Srx (Sulfiredoxin), Drosophila melanogaster

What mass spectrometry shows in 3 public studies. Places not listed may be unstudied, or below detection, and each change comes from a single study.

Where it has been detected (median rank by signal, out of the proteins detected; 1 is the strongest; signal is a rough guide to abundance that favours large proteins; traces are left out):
  flight muscle — rank 1300 of 2200 (1 study)
  prepupa — rank 2500 of 6900 (1 study)

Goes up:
  heterozygous atg2 mutation vs mtDNA mutator alone — whole third instar Drosophila melanogaster larvae — 1.7× (n=4)
  heterozygous dilp1 mutation vs mtDNA mutator alone — whole third instar Drosophila melanogaster larvae — 1.6× (n=4)

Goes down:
  POLγ exonuclease-deficient mtDNA mutator vs tamas wild-type control — whole third instar Drosophila melanogaster larvae — 2.1× (n=4)
  Lsp2 knockdown vs control — Drosophila melanogaster prepupae — 2.2× (n=6)